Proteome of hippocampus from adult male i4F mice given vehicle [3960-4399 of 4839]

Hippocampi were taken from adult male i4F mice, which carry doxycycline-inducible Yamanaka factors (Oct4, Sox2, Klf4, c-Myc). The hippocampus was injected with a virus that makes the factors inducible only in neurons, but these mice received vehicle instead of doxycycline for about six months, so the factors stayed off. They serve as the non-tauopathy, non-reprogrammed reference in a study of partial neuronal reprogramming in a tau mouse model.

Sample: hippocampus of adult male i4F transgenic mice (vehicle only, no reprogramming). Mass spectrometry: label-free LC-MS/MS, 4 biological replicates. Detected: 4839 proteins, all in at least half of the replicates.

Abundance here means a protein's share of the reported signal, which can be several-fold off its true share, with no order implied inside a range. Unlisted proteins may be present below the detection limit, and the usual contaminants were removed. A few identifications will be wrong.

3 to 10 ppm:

| gene name | protein |
| --- | --- |
| Aars2 | Alanine--tRNA ligase, mitochondrial |
| Abca2 | ATP-binding cassette sub-family A member 2 |
| Abhd17b | Alpha/beta hydrolase domain-containing protein 17B |
| Acvr1 | Activin receptor type-1 |
| Adgra1 | Adhesion G protein-coupled receptor A1 |
| Adgrl2 | Adhesion G protein-coupled receptor L2 |
| Adnp | Activity-dependent neuroprotector homeobox protein |
| Aktip | AKT-interacting protein |
| Alg5 | Dolichyl-phosphate beta-glucosyltransferase |
| Ankrd44 | Serine/threonine-protein phosphatase 6 regulatory ankyrin repeat subunit B |
| Ankrd49 | Ankyrin repeat domain-containing protein 49 |
| Apbb1ip | Amyloid beta A4 precursor protein-binding family B member 1-interacting protein |
| Apoc3 | Apolipoprotein C-III |
| Arf2 | ADP-ribosylation factor 2 |
| Arhgap25 | Rho GTPase-activating protein 25 |
| Arhgef10 | Rho guanine nucleotide exchange factor 10 |
| Arhgef25 | Rho guanine nucleotide exchange factor 25 |
| Arhgef4 | Rho guanine nucleotide exchange factor 4 |
| Arln | Sarcoplasmic/endoplasmic reticulum calcium ATPase regulator ARLN |
| Arnt2 | Aryl hydrocarbon receptor nuclear translocator 2 |
| Arxes1 | Adipocyte-related X-chromosome expressed sequence 1 |
| Atad3a | ATPase family AAA domain-containing protein 3A |
| Atl2 | Atlastin-2 |
| B3gat3 | Galactosylgalactosylxylosylprotein 3-beta-glucuronosyltransferase 3 |
| Bcl11a | BCL11 transcription factor A |
| Bgn | Biglycan |
| Bscl2 | Seipin |
| Cacnb2 | Voltage-dependent L-type calcium channel subunit beta-2 |
| Camk2n1 | Calcium/calmodulin-dependent protein kinase II inhibitor 1 |
| Capn7 | Calpain-7 |
| Caskin2 | Caskin-2 |
| Ccdc85c | Coiled-coil domain-containing protein 85C |
| Ccdc91 | Coiled-coil domain-containing protein 91 |
| Cd44 | CD44 antigen |
| Cdr2l | Cerebellar degeneration-related protein 2-like |
| Cep97 | Centrosomal protein of 97 kDa |
| Cmc2 | COX assembly mitochondrial protein 2 homolog |
| Cnnm2 | Metal transporter CNNM2 |
| Cnnm3 | Metal transporter CNNM3 |
| Col12a1 | Collagen alpha-1(XII) chain |
| Col1a1 | Collagen alpha-1(I) chain |
| Coro6 | Coronin-6 |
| Cpsf2 | Cleavage and polyadenylation specificity factor subunit 2 |
| Creld2 | Protein disulfide isomerase Creld2 |
| Crot | Peroxisomal carnitine O-octanoyltransferase |
| Csmd1 | CUB and sushi domain-containing protein 1 |
| Cstf2t | Cleavage stimulation factor subunit 2 tau variant |
| Cth | Cystathionine gamma-lyase |
| Cystm1 | Cysteine-rich and transmembrane domain-containing protein 1 |
| Dapk3 | Death-associated protein kinase 3 |
| Dcp1a | mRNA-decapping enzyme 1A |
| Dcun1d3 | DCN1-like protein 3 |
| Ddr1 | Epithelial discoidin domain-containing receptor 1 |
| Ddx21 | Nucleolar RNA helicase 2 |
| Ddx42 | ATP-dependent RNA helicase DDX42 |
| Dennd11 | DENN domain-containing protein 11 |
| Diablo | Diablo IAP-binding mitochondrial protein |
| Dnajc24 | DnaJ homolog subfamily C member 24 |
| Dpm1 | Dolichol-phosphate mannosyltransferase subunit 1 |
| Dtd2 | D-aminoacyl-tRNA deacylase 2 |
| Dtnb | Dystrobrevin beta |
| Dusp23 | Dual specificity protein phosphatase 23 |
| Dut | Deoxyuridine 5'-triphosphate nucleotidohydrolase |
| Efnb1 | Ephrin-B1 |
| Emc10 | ER membrane protein complex subunit 10 |
| Entpd1 | Ectonucleoside triphosphate diphosphohydrolase 1 |
| Erlin1 | Erlin-1 |
| Exoc7 | Exocyst complex component 7 |
| Exosc4 | Exosome complex component RRP41 |
| Exosc6 | Exosome complex component MTR3 |
| F11r | Junctional adhesion molecule A |
| F2 | Prothrombin |
| Faf1 | FAS-associated factor 1 |
| Fam3c | Protein FAM3C |
| Fbxo42 | F-box only protein 42 |
| Fchsd2 | F-BAR and double SH3 domains protein 2 |
| Fetub | Fetuin-B |
| Fgd2 | FYVE, RhoGEF and PH domain-containing protein 2 |
| Fnbp1l | Formin-binding protein 1-like |
| Frmpd4 | FERM and PDZ domain-containing protein 4 |
| Fyco1 | FYVE and coiled-coil domain-containing protein 1 |
| Gal3st3 | Galactose-3-O-sulfotransferase 3 |
| Gas2l1 | GAS2-like protein 1 |
| Gigyf1 | GRB10-interacting GYF protein 1 |
| Gigyf2 | GRB10-interacting GYF protein 2 |
| Gm12250 | Interferon-gamma-inducible GTPase 10 |
| Golt1b | Vesicle transport protein GOT1B |
| Gramd1b | Protein Aster-B |
| Grm1 | Metabotropic glutamate receptor 1 |
| Grsf1 | G-rich sequence factor 1 |
| Gtf2f2 | General transcription factor IIF subunit 2 |
| H1-5 | Histone H1.5 |
| Hcls1 | Hematopoietic lineage cell-specific protein |
| Hdac1 | Histone deacetylase 1 |
| Hemk2 | Methyltransferase HEMK2 |
| Hk3 | Hexokinase-3 |
| Hmgn2 | Non-histone chromosomal protein HMG-17 |
| Hp1bp3 | Heterochromatin protein 1-binding protein 3 |
| Hsd11b1 | 11-beta-hydroxysteroid dehydrogenase 1 |
| Ifi44 | Interferon-induced protein 44 |
| Igfbp5 | Insulin-like growth factor-binding protein 5 |
| Igkv12-41 | Immunoglobulin kappa chain variable 12-41 |
| Ilvbl | 2-hydroxyacyl-CoA lyase 2 |
| Ip6k1 | Inositol hexakisphosphate kinase 1 |
| Jagn1 | Protein jagunal homolog 1 |
| Jam2 | Junctional adhesion molecule B |
| Jmy | Junction-mediating and -regulatory protein |
| Kalrn | Kalirin |
| Kctd6 | BTB/POZ domain-containing protein KCTD6 |
| Kctd8 | BTB/POZ domain-containing protein KCTD8 |
| Keap1 | Kelch-like ECH-associated protein 1 |
| Kif3c | Kinesin-like protein KIF3C |
| Kti12 | Protein KTI12 homolog |
| Lage3 | EKC/KEOPS complex subunit Lage3 |
| Lamtor3 | Ragulator complex protein LAMTOR3 |
| Lipa | Lysosomal acid lipase/cholesteryl ester hydrolase |
| Lmna | Prelamin-A/C |
| Lpcat3 | Lysophospholipid acyltransferase 5 |
| Lrfn2 | Leucine-rich repeat and fibronectin type-III domain-containing protein 2 |
| Magi3 | Membrane-associated guanylate kinase, WW and PDZ domain-containing protein 3 |
| Matn4 | Matrilin-4 |
| Mbd3 | Methyl-CpG-binding domain protein 3 |
| Mef2d | Myocyte-specific enhancer factor 2D |
| Mgst1 | Microsomal glutathione S-transferase 1 |
| Mib2 | E3 ubiquitin-protein ligase MIB2 |
| Mrpl15 | Large ribosomal subunit protein uL15m |
| Mrpl24 | Large ribosomal subunit protein uL24m |
| Mrpl47 | Large ribosomal subunit protein uL29m |
| Mrpl48 | Large ribosomal subunit protein mL48 |
| Mrps17 | Small ribosomal subunit protein uS17m |
| Mrps18b | Small ribosomal subunit protein mS40 |
| Mta1 | Metastasis-associated protein MTA1 |
| Mterf2 | Transcription termination factor 2, mitochondrial |
| Mtres1 | Mitochondrial transcription rescue factor 1 |
| Mylk | Myosin light chain kinase, smooth muscle |
| Ncf2 | Neutrophil cytosol factor 2 |
| Neto1 | Neuropilin and tolloid-like protein 1 |
| Ngly1 | Peptide-N(4)-(N-acetyl-beta-glucosaminyl)asparagine amidase |
| Nop10 | H/ACA ribonucleoprotein complex subunit 3 |
| Npdc1 | Neural proliferation differentiation and control protein 1 |
| Npepl1 | Probable aminopeptidase NPEPL1 |
| Nptx2 | Neuronal pentraxin-2 |
| Nr3c1 | Glucocorticoid receptor |
| Ntng2 | Netrin-G2 |
| Nubpl | Iron-sulfur cluster transfer protein NUBPL |
| Nudt14 | Uridine diphosphate glucose pyrophosphatase NUDT14 |
| Nudt17 | m7GpppN-mRNA hydrolase NUDT17 |
| Nudt4 | Diphosphoinositol polyphosphate phosphohydrolase 2 |
| Nup107 | Nuclear pore complex protein Nup107 |
| Odr4 | Protein odr-4 homolog |
| Olfm2 | Noelin-2 |
| Orai2 | Protein orai-2 |
| Otud4 | OTU domain-containing protein 4 |
| P01843 | Ig lambda-1 chain C region |
| P2rx7 | P2X purinoceptor 7 |
| Pag1 | Phosphoprotein associated with glycosphingolipid-enriched microdomains 1 |
| Pank2 | Pantothenate kinase 2, mitochondrial |
| Paqr4 | Progestin and adipoQ receptor family member 4 |
| Parp1 | Poly [ADP-ribose] polymerase 1 |
| Parva | Alpha-parvin |
| Pcdh19 | Protocadherin-19 |
| Pcm1 | Pericentriolar material 1 protein |
| Pcmtd1 | Protein-L-isoaspartate O-methyltransferase domain-containing protein 1 |
| Pcp2 | Purkinje cell protein 2 |
| Pde10a | cAMP and cAMP-inhibited cGMP 3',5'-cyclic phosphodiesterase 10A |
| Pdzd11 | PDZ domain-containing protein 11 |
| Pelo | Protein pelota homolog |
| Penk | Proenkephalin-A |
| Pm20d1 | N-fatty-acyl-amino acid synthase/hydrolase PM20D1 |
| Porcn | Protein-serine O-palmitoleoyltransferase porcupine |
| Ppil4 | Peptidyl-prolyl cis-trans isomerase-like 4 |
| Prelid3a | PRELI domain containing protein 3A |
| Ptgds | Prostaglandin-H2 D-isomerase |
| Ptgfrn | Prostaglandin F2 receptor negative regulator |
| Q8WUR0 | Protein C19orf12 homolog |
| Qrich1 | Transcriptional regulator QRICH1 |
| Qtrt1 | Queuine tRNA-ribosyltransferase catalytic subunit 1 |
| Rab26 | Ras-related protein Rab-26 |
| Rassf2 | Ras association domain-containing protein 2 |
| Rragc | Ras-related GTP-binding protein C |
| Sacs | Sacsin |
| Scaf8 | SR-related and CTD-associated factor 8 |
| Scamp2 | Secretory carrier-associated membrane protein 2 |
| Scfd2 | Sec1 family domain-containing protein 2 |
| Sec14l1 | SEC14-like protein 1 |
| Sec24a | Protein transport protein Sec24A |
| Sec61a2 | Protein transport protein Sec61 subunit alpha isoform 2 |
| Sez6 | Seizure protein 6 |
| Sh3rf1 | E3 ubiquitin-protein ligase SH3RF1 |
| Sipa1l1 | Signal-induced proliferation-associated 1-like protein 1 |
| Sirt3 | NAD-dependent protein deacetylase sirtuin-3 |
| Slc12a6 | Solute carrier family 12 member 6 |
| Slc20a2 | Sodium-dependent phosphate transporter 2 |
| Slc25a31 | ADP/ATP translocase 4 |
| Slc6a4 | Sodium-dependent serotonin transporter |
| Slc9a7 | Sodium/hydrogen exchanger 7 |
| Smg9 | Nonsense-mediated mRNA decay factor SMG9 |
| Snrpb2 | U2 small nuclear ribonucleoprotein B'' |
| Snupn | Snurportin-1 |
| Son | Protein SON |
| Spag7 | Sperm-associated antigen 7 |
| Sparc | SPARC |
| Ssh3 | Protein phosphatase Slingshot homolog 3 |
| Ssu72 | RNA polymerase II subunit A C-terminal domain phosphatase SSU72 |
| Stn1 | CST complex subunit STN1 |
| Ston2 | Stonin-2 |
| Sumo2 | Small ubiquitin-related modifier 2 |
| Syvn1 | E3 ubiquitin-protein ligase synoviolin |
| Taok3 | Serine/threonine-protein kinase TAO3 |
| Tatdn1 | Deoxyribonuclease TATDN1 |
| Tbr1 | T-box brain protein 1 |
| Tdrp | Testis development-related protein |
| Tgfb1i1 | Transforming growth factor beta-1-induced transcript 1 protein |
| Tgfbrap1 | Transforming growth factor-beta receptor-associated protein 1 |
| Tle5 | TLE family member 5 |
| Top1 | DNA topoisomerase 1 |
| Tor1aip2 | Torsin-1A-interacting protein 2 |
| Tox4 | TOX high mobility group box family member 4 |
| Tpm1 | Tropomyosin alpha-1 chain |
| Tprn | Taperin |
| Trip12 | E3 ubiquitin-protein ligase TRIP12 |
| Tsc22d1 | TSC22 domain family protein 1 |
| Ttc5 | Tetratricopeptide repeat protein 5 |
| Ubap2 | Ubiquitin-associated protein 2 |
| Ube2a | Ubiquitin-conjugating enzyme E2 A |
| Ube3b | Ubiquitin-protein ligase E3B |
| Ubr2 | E3 ubiquitin-protein ligase UBR2 |
| Ubxn7 | UBX domain-containing protein 7 |
| Uck1 | Uridine-cytidine kinase 1 |
| Unc5a | Netrin receptor UNC5A |
| Vps50 | Syndetin |
| Vps8 | Vacuolar protein sorting-associated protein 8 homolog |
| Wnk2 | Serine/threonine-protein kinase WNK2 |
| Wwp1 | NEDD4-like E3 ubiquitin-protein ligase WWP1 |
| Xpo7 | Exportin-7 |
| Yars2 | Tyrosine--tRNA ligase, mitochondrial |
| Ythdc2 | 3'-5' RNA helicase YTHDC2 |
| Zc3hav1 | Zinc finger CCCH-type antiviral protein 1 |
| Zmpste24 | CAAX prenyl protease 1 homolog |
| Zranb2 | Zinc finger Ran-binding domain-containing protein 2 |

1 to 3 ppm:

| gene | protein |
| --- | --- |
| A2m | Alpha-2-macroglobulin-P |
| Abcb1a | ATP-dependent translocase ABCB1 |
| Abhd17c | Alpha/beta hydrolase domain-containing protein 17C |
| Acbd5 | Acyl-CoA-binding domain-containing protein 5 |
| Aif1 | Allograft inflammatory factor 1 |
| Aif1l | Allograft inflammatory factor 1-like |
| Aldh16a1 | Aldehyde dehydrogenase family 16 member A1 |
| Alg11 | GDP-Man:Man(3)GlcNAc(2)-PP-Dol alpha-1,2-mannosyltransferase |
| Ankmy2 | Ankyrin repeat and MYND domain-containing protein 2 |
| Ankrd46 | Ankyrin repeat domain-containing protein 46 |
| Ano8 | Anoctamin-8 |
| Arr3 | Arrestin-C |
| Asphd1 | Aspartate beta-hydroxylase domain-containing protein 1 |
| Atg101 | Autophagy-related protein 101 |
| Atpaf2 | ATP synthase mitochondrial F1 complex assembly factor 2 |
| Atxn2l | Ataxin-2-like protein |
| B4gat1 | Beta-1,4-glucuronyltransferase 1 |
| Bace1 | Beta-secretase 1 |
| Bag1 | BAG family molecular chaperone regulator 1 |
| Bok | Bcl-2-related ovarian killer protein |
| Borcs7 | BLOC-1-related complex subunit 7 |
| Brap | BRCA1-associated protein |
| Casp3 | Caspase-3 |
| Castor2 | Cytosolic arginine sensor for mTORC1 subunit 2 |
| Cdc37l1 | Hsp90 co-chaperone Cdc37-like 1 |
| Cdk2ap1 | Cyclin-dependent kinase 2-associated protein 1 |
| Clcc1 | Chloride channel CLIC-like protein 1 |
| Col4a2 | Collagen alpha-2(IV) chain |
| Cpne9 | Copine-9 |
| Creg2 | Protein CREG2 |
| Cryba4 | Beta-crystallin A4 |
| Csdc2 | Cold shock domain-containing protein C2 |
| Ctps2 | CTP synthase 2 |
| Cttnbp2nl | CTTNBP2 N-terminal-like protein |
| Cybc1 | Cytochrome b-245 chaperone 1 |
| Daam2 | Disheveled-associated activator of morphogenesis 2 |
| Dab2 | Disabled homolog 2 |
| Dcaf8 | DDB1- and CUL4-associated factor 8 |
| Dennd4b | DENN domain-containing protein 4B |
| Dglucy | D-glutamate cyclase, mitochondrial |
| Dlg1 | Disks large homolog 1 |
| Dock5 | Dedicator of cytokinesis protein 5 |
| Dus3l | tRNA-dihydrouridine(47) synthase [NAD(P)(+)]-like |
| Dusp15 | Dual specificity protein phosphatase 15 |
| Dvl1 | Segment polarity protein dishevelled homolog DVL-1 |
| Egln1 | Egl nine homolog 1 |
| Eif2s3y | Eukaryotic translation initiation factor 2 subunit 3, Y-linked |
| Eif4h | Eukaryotic translation initiation factor 4H |
| Elac2 | Zinc phosphodiesterase ELAC protein 2 |
| Elp6 | Elongator complex protein 6 |
| Emc6 | ER membrane protein complex subunit 6 |
| Enpp4 | Bis(5'-adenosyl)-triphosphatase enpp4 |
| Fam210b | Protein FAM210B, mitochondrial |
| Fbxo4 | F-box only protein 4 |
| Fgfr1 | Fibroblast growth factor receptor 1 |
| Fhip1b | FHF complex subunit HOOK-interacting protein 1B |
| Fibcd1 | Fibrinogen C domain-containing protein 1 |
| Gas7 | Growth arrest-specific protein 7 |
| Gatb | Glutamyl-tRNA(Gln) amidotransferase subunit B, mitochondrial |
| Gba1 | Lysosomal acid glucosylceramidase |
| Gbf1 | Golgi-specific brefeldin A-resistance guanine nucleotide exchange factor 1 |
| Gbp6 | Guanylate-binding protein 6 |
| Gfra1 | GDNF family receptor alpha-1 |
| Git2 | ARF GTPase-activating protein GIT2 |
| Golga4 | Golgin subfamily A member 4 |
| Grb14 | Growth factor receptor-bound protein 14 |
| Gsdmd | Gasdermin-D |
| Gstt2 | Glutathione S-transferase theta-2 |
| Gtf2a1 | Transcription initiation factor IIA subunit 1 |
| Gusb | Beta-glucuronidase |
| Hddc3 | Guanosine-3',5'-bis(diphosphate) 3'-pyrophosphohydrolase MESH1 |
| Hmgb3 | High mobility group protein B3 |
| Ifih1 | Interferon-induced helicase C domain-containing protein 1 |
| Igkv5-48 | Immunoglobulin kappa variable 5-48 |
| Il6st | Interleukin-6 receptor subunit beta |
| Irgm2 | Immunity-related GTPase family M protein 2 |
| Itga7 | Integrin alpha-7 |
| Iws1 | Protein IWS1 homolog |
| Josd2 | Josephin-2 |
| Jpt2 | Jupiter microtubule associated homolog 2 |
| Kank4 | KN motif and ankyrin repeat domain-containing protein 4 |
| Kcnb1 | Potassium voltage-gated channel subfamily B member 1 |
| Kdsr | 3-ketodihydrosphingosine reductase |
| Kndc1 | Kinase non-catalytic C-lobe domain-containing protein 1 |
| Kptn | KICSTOR complex protein kaptin |
| Ldhd | Probable D-lactate dehydrogenase, mitochondrial |
| Lemd3 | Inner nuclear membrane protein Man1 |
| Lgals9 | Galectin-9 |
| Limk1 | LIM domain kinase 1 |
| Lrfn1 | Leucine-rich repeat and fibronectin type III domain-containing protein 1 |
| Lrfn5 | Leucine-rich repeat and fibronectin type-III domain-containing protein 5 |
| Lrrc4c | Leucine-rich repeat-containing protein 4C |
| Lrrn1 | Leucine-rich repeat neuronal protein 1 |
| Lum | Lumican |
| Lzts1 | Leucine zipper putative tumor suppressor 1 |
| Man2b1 | Lysosomal alpha-mannosidase |
| Map3k10 | Mitogen-activated protein kinase kinase kinase 10 |
| Mapk8ip1 | C-Jun-amino-terminal kinase-interacting protein 1 |
| Mgrn1 | E3 ubiquitin-protein ligase MGRN1 |
| Mlip | Muscular LMNA-interacting protein |
| Mrfap1 | MORF4 family-associated protein 1 |
| Mrpl11 | Large ribosomal subunit protein uL11m |
| Mrpl55 | Large ribosomal subunit protein mL55 |
| Mrps15 | Small ribosomal subunit protein uS15m |
| Mxra7 | Matrix-remodeling-associated protein 7 |
| Myo1f | Unconventional myosin-If |
| Mzt2 | Mitotic-spindle organizing protein 2 |
| Ncor2 | Nuclear receptor corepressor 2 |
| Nf2 | Merlin |
| Nfib | Nuclear factor 1 B-type |
| Nop16 | Nucleolar protein 16 |
| Ntng1 | Netrin-G1 |
| Nubp1 | Cytosolic Fe-S cluster assembly factor NUBP1 |
| Nubp2 | Cytosolic Fe-S cluster assembly factor NUBP2 |
| Nup58 | Nucleoporin p58/p45 |
| Olfm3 | Noelin-3 |
| Oxnad1 | Oxidoreductase NAD-binding domain-containing protein 1 |
| P01786 | Ig heavy chain V region MOPC 47A |
| Paf1 | RNA polymerase II-associated factor 1 homolog |
| Pald1 | Paladin |
| Pcif1 | mRNA (2'-O-methyladenosine-N(6)-)-methyltransferase |
| Pcna | Proliferating cell nuclear antigen |
| Pcsk1 | Neuroendocrine convertase 1 |
| Pde2a | cGMP-dependent 3',5'-cyclic phosphodiesterase |
| Phka1 | Phosphorylase b kinase regulatory subunit alpha, skeletal muscle isoform |
| Phyhd1 | Phytanoyl-CoA dioxygenase domain-containing protein 1 |
| Pik3ca | Phosphatidylinositol 4,5-bisphosphate 3-kinase catalytic subunit alpha isoform |
| Pip4p2 | Type 2 phosphatidylinositol 4,5-bisphosphate 4-phosphatase |
| Plcg2 | 1-phosphatidylinositol 4,5-bisphosphate phosphodiesterase gamma-2 |
| Plppr3 | Phospholipid phosphatase-related protein type 3 |
| Plrg1 | Pleiotropic regulator 1 |
| Pofut2 | GDP-fucose protein O-fucosyltransferase 2 |
| Polr2c | DNA-directed RNA polymerase II subunit RPB3 |
| Ppcdc | Phosphopantothenoylcysteine decarboxylase |
| Ppm1l | Protein phosphatase 1L |
| Ppp6r3 | Serine/threonine-protein phosphatase 6 regulatory subunit 3 |
| Prkci | Protein kinase C iota type |
| Ptgs1 | Prostaglandin G/H synthase 1 |
| Ptpn12 | Tyrosine-protein phosphatase non-receptor type 12 |
| Pxn | Paxillin |
| Q3TQI7 | Splicing factor C9orf78 homolog |
| Rab28 | Ras-related protein Rab-28 |
| Rap2c | Ras-related protein Rap-2c |
| Retreg2 | Reticulophagy regulator 2 |
| Rftn1 | Raftlin |
| Rprd1b | Regulation of nuclear pre-mRNA domain-containing protein 1B |
| Saal1 | Protein SAAL1 |
| Serinc1 | Serine incorporator 1 |
| Serpinf1 | Pigment epithelium-derived factor |
| Serpinf2 | Alpha-2-antiplasmin |
| Shisa9 | Protein shisa-9 |
| Shpk | Sedoheptulokinase |
| Slc22a23 | Solute carrier family 22 member 23 |
| Slc25a13 | Electrogenic aspartate/glutamate antiporter SLC25A13, mitochondrial |
| Slc25a25 | Mitochondrial adenyl nucleotide antiporter SLC25A25 |
| Slc25a29 | Mitochondrial basic amino acids transporter |
| Slc25a44 | Solute carrier family 25 member 44 |
| Slc4a2 | Anion exchange protein 2 |
| Slc4a3 | Anion exchange protein 3 |
| Slc7a6os | Probable RNA polymerase II nuclear localization protein SLC7A6OS |
| Smad3 | Mothers against decapentaplegic homolog 3 |
| Smdt1 | Essential MCU regulator, mitochondrial |
| Smyd3 | Histone-lysine N-methyltransferase SMYD3 |
| Spata2 | Spermatogenesis-associated protein 2 |
| Spg21 | Maspardin |
| Srgap1 | SLIT-ROBO Rho GTPase-activating protein 1 |
| Stau2 | Double-stranded RNA-binding protein Staufen homolog 2 |
| Supt4h1a | Transcription elongation factor SPT4-A |
| Syt13 | Synaptotagmin-13 |
| Terf2ip | Telomeric repeat-binding factor 2-interacting protein 1 |
| Tex264 | Testis-expressed protein 264 homolog |
| Timm23 | Mitochondrial import inner membrane translocase subunit Tim23 |
| Timmdc1 | Complex I assembly factor TIMMDC1, mitochondrial |
| Tma7 | Translation machinery-associated protein 7 |
| Tmed5 | Transmembrane emp24 domain-containing protein 5 |
| Tmem120a | Transmembrane protein 120A |
| Tnrc6b | Trinucleotide repeat-containing gene 6B protein |
| Tp53bp2 | Apoptosis-stimulating of p53 protein 2 |
| Trmt6 | tRNA (adenine(58)-N(1))-methyltransferase non-catalytic subunit TRM6 |
| Tspan9 | Tetraspanin-9 |
| Tssc4 | U5 small nuclear ribonucleoprotein TSSC4 |
| Ttbk1 | Tau-tubulin kinase 1 |
| Tubg1 | Tubulin gamma-1 chain |
| Txlna | Alpha-taxilin |
| Ubp1 | Upstream-binding protein 1 |
| Ufl1 | E3 UFM1-protein ligase 1 |
| Unc5c | Netrin receptor UNC5C |
| Use1 | Vesicle transport protein USE1 |
| Usp20 | Ubiquitin carboxyl-terminal hydrolase 20 |
| Vamp8 | Vesicle-associated membrane protein 8 |
| Vwa8 | von Willebrand factor A domain-containing protein 8 |
| Wars2 | Tryptophan--tRNA ligase, mitochondrial |
| Wdr24 | GATOR2 complex protein WDR24 |
| Wipf3 | WAS/WASL-interacting protein family member 3 |
| Xrn1 | 5'-3' exoribonuclease 1 |
| Ypel5 | Protein yippee-like 5 |
| Zbtb20 | Zinc finger and BTB domain-containing protein 20 |
| Zdhhc5 | Palmitoyltransferase ZDHHC5 |
| Zfand6 | AN1-type zinc finger protein 6 |
| Zyg11b | Protein zyg-11 homolog B |